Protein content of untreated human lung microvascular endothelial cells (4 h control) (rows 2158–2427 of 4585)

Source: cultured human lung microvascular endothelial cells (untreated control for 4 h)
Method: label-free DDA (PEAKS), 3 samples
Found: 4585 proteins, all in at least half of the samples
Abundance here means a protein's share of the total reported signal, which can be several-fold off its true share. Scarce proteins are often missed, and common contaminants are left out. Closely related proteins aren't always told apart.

MRPL38 Large ribosomal subunit protein mL38; 88 ppm
MRPS14 Small ribosomal subunit protein uS14m; 88 ppm
TRMT6 tRNA (adenine(58)-N(1))-methyltransferase non-catalytic subunit TRM6; 88 ppm
HSPA13 Heat shock 70 kDa protein 13; 88 ppm
GOLGA2 Golgin subfamily A member 2; 88 ppm
DDB2 DNA damage-binding protein 2; 88 ppm
UBP1 Upstream-binding protein 1; 87 ppm
PRKCA Protein kinase C alpha type; 87 ppm
VIRMA Protein virilizer homolog; 87 ppm
ACAP2 Arf-GAP with coiled-coil, ANK repeat and PH domain-containing protein 2; 87 ppm
NUBP1 Cytosolic Fe-S cluster assembly factor NUBP1; 87 ppm
SNRPA U1 small nuclear ribonucleoprotein A; 87 ppm
RBFOX2 RNA-binding protein fox-1 homolog 2; 87 ppm
ADI1 Acireductone dioxygenase; 87 ppm
OVCA2 Esterase OVCA2; 87 ppm
SYNM Synemin; 87 ppm
DNPEP Aspartyl aminopeptidase; 87 ppm
STEAP3 Metalloreductase STEAP3; 87 ppm
CASP3 Caspase-3; 87 ppm
USP24 Ubiquitin carboxyl-terminal hydrolase 24; 87 ppm
ADAM17 Disintegrin and metalloproteinase domain-containing protein 17; 87 ppm
SNX12 Sorting nexin-12; 87 ppm
NUP85 Nuclear pore complex protein Nup85; 87 ppm
HNRNPLL Heterogeneous nuclear ribonucleoprotein L-like; 87 ppm
PIEZO1 Piezo-type mechanosensitive ion channel component 1; 87 ppm
MRPL10 Large ribosomal subunit protein uL10m; 87 ppm
TUBGCP2 Gamma-tubulin complex component 2; 86 ppm
ELMO2 Engulfment and cell motility protein 2; 86 ppm
EIF2B5 Translation initiation factor eIF2B subunit epsilon; 86 ppm
HADH Hydroxyacyl-coenzyme A dehydrogenase, mitochondrial; 86 ppm
ACTL6A Actin-like protein 6A; 86 ppm
INPP1 Inositol polyphosphate 1-phosphatase; 86 ppm
FCHSD1 F-BAR and double SH3 domains protein 1; 86 ppm
GBP1 Guanylate-binding protein 1; 86 ppm
CRTAP Cartilage-associated protein; 86 ppm
GALE UDP-glucose 4-epimerase; 86 ppm
SNX8 Sorting nexin-8; 86 ppm
FAM114A2 Protein FAM114A2; 86 ppm
NTN4 Netrin-4; 85 ppm
CLPP ATP-dependent Clp protease proteolytic subunit, mitochondrial; 85 ppm
LSM14A Protein LSM14 homolog A; 85 ppm
YME1L1 ATP-dependent zinc metalloprotease YME1L1; 85 ppm
TCAF2 TRPM8 channel-associated factor 2; 85 ppm
A0A0B4J2A0 FGGY_N domain-containing protein; 85 ppm
CNOT1 CCR4-NOT transcription complex subunit 1; 85 ppm
HLA-E HLA class I histocompatibility antigen, alpha chain E; 85 ppm
VPS16 Vacuolar protein sorting-associated protein 16 homolog; 85 ppm
CYRIA CYFIP-related Rac1 interactor A; 85 ppm
MCU Calcium uniporter protein, mitochondrial; 85 ppm
POLR2A DNA-directed RNA polymerase II subunit RPB1; 85 ppm
NHP2 H/ACA ribonucleoprotein complex subunit 2; 85 ppm
SCCPDH Saccharopine dehydrogenase-like oxidoreductase; 85 ppm
MBD2 Methyl-CpG-binding domain protein 2; 85 ppm
SRSF6 Serine/arginine-rich-splicing factor 6; 85 ppm
CIAO2B Cytosolic iron-sulfur assembly component 2B; 85 ppm
MRPS7 Small ribosomal subunit protein uS7m; 85 ppm
PSMF1 Proteasome inhibitor PI31 subunit; 85 ppm
PRRC2C Protein PRRC2C; 84 ppm
PPP6C Serine/threonine-protein phosphatase 6 catalytic subunit; 84 ppm
GOLGA4 Golgin subfamily A member 4; 84 ppm
MAN2A1 Alpha-mannosidase 2; 84 ppm
CPNE2 Copine-2; 84 ppm
CYB5R1 NADH-cytochrome b5 reductase 1; 84 ppm
RABL6 Rab-like protein 6; 84 ppm
MAP2K2 Dual specificity mitogen-activated protein kinase kinase 2; 84 ppm
GSK3B Glycogen synthase kinase-3 beta; 84 ppm
AAMDC Mth938 domain-containing protein; 84 ppm
LPCAT3 Lysophospholipid acyltransferase 5; 84 ppm
RIC8A Chaperone Ric-8A; 84 ppm
IQGAP3 Ras GTPase-activating-like protein IQGAP3; 84 ppm
TEP1 Telomerase protein component 1; 84 ppm
TAPBP Tapasin; 84 ppm
PSMG3 Proteasome assembly chaperone 3; 84 ppm
SMARCA5 SWI/SNF-related matrix-associated actin-dependent regulator of chromatin subfamily A member 5; 84 ppm
VPS13A Intermembrane lipid transfer protein VPS13A; 84 ppm
TRIM47 E3 ubiquitin-protein ligase TRIM47; 84 ppm
LRRC8C Volume-regulated anion channel subunit LRRC8C; 84 ppm
SBNO1 Protein strawberry notch homolog 1; 83 ppm
NDUFB7 NADH dehydrogenase [ubiquinone] 1 beta subcomplex subunit 7; 83 ppm
PSMD7 26S proteasome non-ATPase regulatory subunit 7; 83 ppm
PIR Pirin; 83 ppm
C11orf68 UPF0696 protein C11orf68; 83 ppm
BAG1 BAG family molecular chaperone regulator 1; 83 ppm
TSNAX Translin-associated protein X; 83 ppm
S1PR1 Sphingosine 1-phosphate receptor 1; 83 ppm
ATP6V1D V-type proton ATPase subunit D; 83 ppm
DEGS1 Sphingolipid delta(4)-desaturase DES1; 83 ppm
ITGB1 Integrin beta; 83 ppm
ATP5PF ATP synthase peripheral stalk subunit F6, mitochondrial; 83 ppm
ALG8 Alpha-1,3-glucosyltransferase; 83 ppm
RAD21 Double-strand-break repair protein rad21 homolog; 83 ppm
H1-0 Histone H1.0; 83 ppm
IKBKG NF-kappa-B essential modulator; 83 ppm
FUT8 Alpha-(1,6)-fucosyltransferase; 83 ppm
RHOJ Rho-related GTP-binding protein RhoJ; 82 ppm
PTCD3 Small ribosomal subunit protein mS39; 82 ppm
ARFGEF1 Brefeldin A-inhibited guanine nucleotide-exchange protein 1; 82 ppm
TRIML2 Probable E3 ubiquitin-protein ligase TRIML2; 82 ppm
POLDIP2 Polymerase delta-interacting protein 2; 82 ppm
SPCS3 Signal peptidase complex subunit 3; 82 ppm
LIMS4 LIM and senescent cell antigen-like-containing domain protein; 82 ppm
ARFIP1 Arfaptin-1; 82 ppm
SLC25A6 ADP/ATP translocase 3; 82 ppm
ABR Active breakpoint cluster region-related protein; 82 ppm
XPO4 Exportin-4; 82 ppm
MPHOSPH10 U3 small nucleolar ribonucleoprotein protein MPP10; 82 ppm
PDS5A Sister chromatid cohesion protein PDS5 homolog A; 82 ppm
INTS7 Integrator complex subunit 7; 82 ppm
COMMD8 COMM domain-containing protein 8; 82 ppm
BICD2 Protein bicaudal D homolog 2; 82 ppm
HDAC1 Histone deacetylase 1; 82 ppm
HAPLN1 Hyaluronan and proteoglycan link protein 1; 82 ppm
GOLGA1 Golgin subfamily A member 1; 82 ppm
DTX3L E3 ubiquitin-protein ligase DTX3L; 81 ppm
PRPF4 U4/U6 small nuclear ribonucleoprotein Prp4; 81 ppm
RPA2 Replication protein A 32 kDa subunit; 81 ppm
VPS26B Vacuolar protein sorting-associated protein 26B; 81 ppm
BMS1 Ribosome biogenesis protein BMS1 homolog; 81 ppm
PYCARD Apoptosis-associated speck-like protein containing a CARD; 81 ppm
BRCC3 Lys-63-specific deubiquitinase BRCC36; 81 ppm
NECTIN2 Nectin-2; 81 ppm
SP100 Nuclear autoantigen Sp-100; 81 ppm
VPS33B Vacuolar protein sorting-associated protein 33B; 81 ppm
TMEM30A Cell cycle control protein 50A; 81 ppm
SIPA1 Signal-induced proliferation-associated protein 1; 81 ppm
ENDOD1 Endonuclease domain-containing 1 protein; 81 ppm
ACSS2 Acetyl-coenzyme A synthetase, cytoplasmic; 81 ppm
ADGRF5 Adhesion G protein-coupled receptor F5; 81 ppm
PDCL3 Phosducin-like protein 3; 81 ppm
SRSF5 Serine/arginine-rich splicing factor 5; 81 ppm
PDCD10 Programmed cell death protein 10; 80 ppm
ATP1B1 Sodium/potassium-transporting ATPase subunit beta-1; 80 ppm
FLCN Folliculin; 80 ppm
RELCH RAB11-binding protein RELCH; 80 ppm
DDI2 Protein DDI1 homolog 2; 80 ppm
STIM1 Stromal interaction molecule 1; 80 ppm
U2SURP U2 snRNP-associated SURP motif-containing protein; 80 ppm
TMEM106B Transmembrane protein 106B; 80 ppm
SLC2A3 Solute carrier family 2, facilitated glucose transporter member 3; 80 ppm
CIAO1 Probable cytosolic iron-sulfur protein assembly protein CIAO1; 80 ppm
DARS2 Aspartate--tRNA ligase, mitochondrial; 80 ppm
IKBKB Inhibitor of nuclear factor kappa-B kinase subunit beta; 79 ppm
MYO5B Unconventional myosin-Vb; 79 ppm
CSTF1 Cleavage stimulation factor subunit 1; 79 ppm
BROX BRO1 domain-containing protein BROX; 79 ppm
HSPBP1 Hsp70-binding protein 1; 79 ppm
TATDN1 Deoxyribonuclease TATDN1; 79 ppm
POLR3A DNA-directed RNA polymerase III subunit RPC1; 79 ppm
RGL2 Ral guanine nucleotide dissociation stimulator-like 2; 79 ppm
TMEM245 Transmembrane protein 245; 79 ppm
TRMT10C tRNA methyltransferase 10 homolog C; 79 ppm
ISYNA1 Inositol-3-phosphate synthase 1; 79 ppm
RRAGC Ras-related GTP-binding protein C; 79 ppm
ADNP Activity-dependent neuroprotector homeobox protein; 79 ppm
FNDC3A Fibronectin type-III domain-containing protein 3A; 79 ppm
SEPTIN6 Septin-6; 79 ppm
TIA1 Nucleolysin TIA-1 isoform p40; 79 ppm
SLFN5 Schlafen family member 5; 79 ppm
LAMTOR5 Ragulator complex protein LAMTOR5; 79 ppm
ZGPAT Zinc finger CCCH-type with G patch domain-containing protein; 79 ppm
PPP1CB Serine/threonine-protein phosphatase PP1-beta catalytic subunit; 79 ppm
G3BP2 Ras GTPase-activating protein-binding protein 2; 79 ppm
LIG3 DNA ligase 3; 79 ppm
DNTTIP2 Deoxynucleotidyltransferase terminal-interacting protein 2; 79 ppm
RNF214 RING finger protein 214; 78 ppm
RIOK2 Serine/threonine-protein kinase RIO2; 78 ppm
MAP2K1 Dual specificity mitogen-activated protein kinase kinase 1; 78 ppm
SAMHD1 Deoxynucleoside triphosphate triphosphohydrolase SAMHD1; 78 ppm
FMNL2 Formin-like protein 2; 78 ppm
FKBP9 Peptidyl-prolyl cis-trans isomerase FKBP9; 78 ppm
EOGT EGF domain-specific O-linked N-acetylglucosamine transferase; 78 ppm
CBR3 Carbonyl reductase [NADPH] 3; 78 ppm
JPT2 Jupiter microtubule-associated homolog 2; 78 ppm
LYN Tyrosine-protein kinase Lyn; 78 ppm
ARHGEF28 Rho guanine nucleotide exchange factor 28; 78 ppm
PNO1 RNA-binding protein PNO1; 78 ppm
INTS4 Integrator complex subunit 4; 78 ppm
UPP1 Uridine phosphorylase 1; 78 ppm
CUL3 Cullin-3; 78 ppm
SURF1 Surfeit locus protein 1; 78 ppm
ARPC5 Actin-related protein 2/3 complex subunit 5; 78 ppm
PYM1 Partner of Y14 and mago; 78 ppm
TBK1 Serine/threonine-protein kinase TBK1; 78 ppm
SPAG7 Sperm-associated antigen 7; 77 ppm
VPS11 Vacuolar protein sorting-associated protein 11 homolog; 77 ppm
MRPL19 Large ribosomal subunit protein bL19m; 77 ppm
LTBP1 Latent-transforming growth factor beta-binding protein 1; 77 ppm
NDUFB4 NADH dehydrogenase [ubiquinone] 1 beta subcomplex subunit 4; 77 ppm
LUC7L3 Cisplatin resistance-associated overexpressed protein, isoform CRA_b; 77 ppm
RPL22L1 Ribosomal protein eL22-like; 77 ppm
NLN Neurolysin, mitochondrial; 77 ppm
ZDHHC13 Palmitoyltransferase ZDHHC13; 77 ppm
IGBP1 Immunoglobulin-binding protein 1; 77 ppm
EBP 3-beta-hydroxysteroid-Delta(8),Delta(7)-isomerase; 77 ppm
DPY19L1 Probable C-mannosyltransferase DPY19L1; 77 ppm
MRPL4 39S ribosomal protein L4, mitochondrial; 77 ppm
UBE2G2 Ubiquitin-conjugating enzyme E2 G2; 77 ppm
ANO10 Anoctamin-10; 77 ppm
TMED3 Transmembrane emp24 domain-containing protein 3; 77 ppm
UTP15 U3 small nucleolar RNA-associated protein 15 homolog; 77 ppm
ARHGEF7 Rho guanine nucleotide exchange factor 7; 77 ppm
ALAD Delta-aminolevulinic acid dehydratase; 77 ppm
UBE2L6 Ubiquitin/ISG15-conjugating enzyme E2 L6; 77 ppm
COA6 Cytochrome c oxidase assembly factor 6 homolog; 77 ppm
MSI2 RNA-binding protein Musashi homolog 2; 77 ppm
AGL Glycogen debranching enzyme; 76 ppm
HEBP2 Heme-binding protein 2; 76 ppm
PEX14 Peroxisomal membrane protein PEX14; 76 ppm
MYCBP2 E3 ubiquitin-protein ligase MYCBP2; 76 ppm
NQO2 Ribosyldihydronicotinamide dehydrogenase [quinone]; 76 ppm
FBXO7 F-box only protein 7; 76 ppm
GIPC1 PDZ domain-containing protein GIPC1; 76 ppm
PCBD1 Pterin-4-alpha-carbinolamine dehydratase; 76 ppm
NCS1 Neuronal calcium sensor 1; 76 ppm
CTIF CBP80/20-dependent translation initiation factor; 76 ppm
BAZ1B Tyrosine-protein kinase BAZ1B; 76 ppm
ECHDC1 Ethylmalonyl-CoA decarboxylase; 76 ppm
UQCRQ Cytochrome b-c1 complex subunit 8; 76 ppm
MAN2B1 Lysosomal alpha-mannosidase; 76 ppm
VPS36 Vacuolar protein-sorting-associated protein 36; 76 ppm
COA4 Cytochrome c oxidase assembly factor 4 homolog, mitochondrial; 76 ppm
SSR3 Signal sequence receptor subunit gamma; 76 ppm
NAA16 N-alpha-acetyltransferase 16, NatA auxiliary subunit; 76 ppm
PRPF40A Pre-mRNA-processing factor 40 homolog A; 76 ppm
MEMO1 Protein MEMO1; 76 ppm
FRMD8 FERM domain-containing protein 8; 76 ppm
PAFAH1B3 Platelet-activating factor acetylhydrolase IB subunit alpha1; 76 ppm
DECR2 Peroxisomal 2,4-dienoyl-CoA reductase [(3E)-enoyl-CoA-producing]; 76 ppm
HELZ2 3'-5' exoribonuclease HELZ2; 76 ppm
HEXA Beta-hexosaminidase subunit alpha; 76 ppm
NDUFA6 NADH dehydrogenase [ubiquinone] 1 alpha subcomplex subunit 6; 75 ppm
TAOK3 Serine/threonine-protein kinase TAO3; 75 ppm
EIF2B1 Translation initiation factor eIF2B subunit alpha; 75 ppm
ADD3 Gamma-adducin; 75 ppm
GSDMD Gasdermin domain containing 1, isoform CRA_d; 75 ppm
YTHDF2 YTH domain-containing family protein 2; 75 ppm
NT5DC1 5'-nucleotidase domain-containing protein 1; 75 ppm
UBE2Q1 Ubiquitin-conjugating enzyme E2 Q1; 75 ppm
WDR82 WD repeat-containing protein 82; 75 ppm
MCMBP Mini-chromosome maintenance complex-binding protein; 75 ppm
TRNT1 CCA tRNA nucleotidyltransferase 1, mitochondrial; 75 ppm
NRCAM Neuronal cell adhesion molecule; 75 ppm
NFU1 NFU1 iron-sulfur cluster scaffold homolog, mitochondrial; 75 ppm
PCYT2 Ethanolamine-phosphate cytidylyltransferase; 75 ppm
SPNS1 Protein spinster homolog 1; 75 ppm
ATP13A1 Endoplasmic reticulum transmembrane helix translocase; 74 ppm
TRIP4 Activating signal cointegrator 1; 74 ppm
GTF3C1 General transcription factor 3C polypeptide 1; 74 ppm
WASHC2A WASH complex subunit 2A; 74 ppm
ADA Adenosine deaminase; 74 ppm
PDP1 [Pyruvate dehydrogenase [acetyl-transferring]]-phosphatase 1, mitochondrial; 74 ppm
SMARCC2 SWI/SNF complex subunit SMARCC2; 74 ppm
TRAPPC4 Trafficking protein particle complex subunit 4; 74 ppm
TMT1A Thiol S-methyltransferase TMT1A; 74 ppm
RP2 Protein XRP2; 74 ppm
TAP2 Antigen peptide transporter 2; 74 ppm
EMC2 ER membrane protein complex subunit 2; 74 ppm
GADD45GIP1 Large ribosomal subunit protein mL64; 74 ppm
DCTN6 Dynactin subunit 6; 74 ppm
GNPAT Dihydroxyacetone phosphate acyltransferase; 74 ppm
ABRACL Costars family protein ABRACL; 74 ppm
MRPS18B Small ribosomal subunit protein mS40; 73 ppm
BCAS2 Pre-mRNA-splicing factor SPF27; 73 ppm
CRIM1 Cysteine-rich motor neuron 1 protein; 73 ppm
NF2 Merlin; 73 ppm
STK10 Serine/threonine-protein kinase 10; 73 ppm
SPARC SPARC; 73 ppm
ANKRD17 Ankyrin repeat domain-containing protein 17; 73 ppm
SSR1 Translocon-associated protein subunit alpha; 73 ppm
CHLSN Protein cholesin; 73 ppm